Hex3Cer 18:1;O2/16:0

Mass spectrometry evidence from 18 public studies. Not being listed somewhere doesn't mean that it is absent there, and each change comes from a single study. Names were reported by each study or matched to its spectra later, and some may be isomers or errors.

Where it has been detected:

blood plasma (Homo sapiens) [5 studies]
blood plasma (Mus musculus) [4 studies]
blood serum (Bos taurus) [1 study]
subcutaneous adipose tissue (Homo sapiens) [1 study]
visceral adipose tissue (Homo sapiens) [1 study]
melanoma xenograft tumor (Homo sapiens with Mus musculus) [1 study]
bone (Homo sapiens) [1 study]
feces (Homo sapiens) [1 study]
MIA PaCa-2 cells (Homo sapiens) [1 study]
blood (Homo sapiens) [1 study]
HT-1080 cells (Homo sapiens) [1 study]
heart (Mus musculus) [1 study]
heart ventricle (Mus musculus) [1 study]
blood plasma (Rattus norvegicus) [1 study]

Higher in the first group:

long-chain triglyceride ketogenic diet vs control diet [plasma of mice bearing WM3000 human melanoma xenografts]: 1.5-fold (n=12)
long-chain triglyceride ketogenic diet vs control diet [plasma of mice bearing WM3311 human melanoma xenografts]: 1.5-fold (n=10)
LCT-MCT ketogenic diet vs control diet [plasma of mice bearing WM3311 human melanoma xenografts]: 1.7-fold (n=10)
LCT-MCT ketogenic diet vs control diet [plasma of mice bearing WM47 human melanoma xenografts]: 1.6-fold (n=7)
romidepsin vs untreated [human Huh7 hepatocellular carcinoma cells]: 89-fold (n=4)
romidepsin plus cabozantinib vs untreated [human Huh7 hepatocellular carcinoma cells]: 88-fold (n=4)
long-chain triglyceride ketogenic diet vs control diet [WM47 human melanoma xenograft tumors in mice]: 1.6-fold (n=7)

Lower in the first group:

streptozotocin-induced diabetes (16 weeks) vs non-diabetic vehicle [blood plasma of adult male FVB/NJ mice]: 1.6-fold (n=6)